== Polar metabolites in raw Imperator carrot root (Daucus carota) ==

Imperator carrots from grocery stores were rinsed, chopped, freeze-dried and powdered. Hydrophilic small molecules were measured by reversed-phase LC-MS in positive ion mode, a setup suited to amino acids, amines and related nitrogen compounds rather than sugars or carotenoids.

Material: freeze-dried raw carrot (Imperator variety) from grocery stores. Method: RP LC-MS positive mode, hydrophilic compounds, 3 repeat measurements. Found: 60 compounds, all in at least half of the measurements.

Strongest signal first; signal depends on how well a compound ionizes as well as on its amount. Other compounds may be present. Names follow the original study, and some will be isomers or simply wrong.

* Glutamine
* Glutamic acid
* Asparagine
* Aspartic acid
* Arginine
* Choline
* Alanine
* Isoleucine
* Valine
* Threonine
* Phenylalanine
* Phosphate
* Phosphocholine
* Serine
* Proline
* Methionine
* Tyrosine
* N-Acetylproline
* Methylphosphate
* Citrulline
* Hercynine (tentative)
* Nicotinic acid riboside
* Nicotianamine
* N-Acetylglucosamine or N-Acetylgalactosamine
* Glutathione
* N-Monomethylarginine
* N,N,N-Trimethyl-alanylproline betaine
* gamma-Glutamylglutamine
* 2-Hydroxyglutaric acid
* Nicotinic acid
* Methionine sulfoxide
* N-Acetylglutamic acid
* Glycerophosphoethanolamine
* Glutathione disulfide
* Ornithine
* Putrescine
* Glycerol 3-phosphate
* Glutamic acid gamma-methyl ester
* Thiamine
* Ergothioneine
* Cysteine-glutathione disulfide
* Sedoheptulose 7-phosphate
* beta-Guanidinopropionic acid
* 5'-Methylthioadenosine
* 4-Guanidinobutanoic acid
* 3-Phosphoglyceric acid
* Phosphothreonine
* N-Carbamoylputrescine
* Thioproline
* Spermidine
* N-Acetylserine
* Urocanic acid
* Dimethylethanolamine
* Cytosine
* gamma-Glutamylalanine
* Pyridoxal — detected in 2 of 3
* 2-Aminoheptanoic acid — detected in 2 of 3
* Cysteinylglycine — detected in 2 of 3
* Ethanolamine
* N-alpha-Acetylornithine — detected in 2 of 3

Glutamine leads, followed by glutamic acid, asparagine, aspartic acid and arginine, the core nitrogen-carrying amino acids of storage roots. Choline is prominent. Ergothioneine and its precursor hercynine, which plants take up from soil fungi and bacteria, are detected at low levels.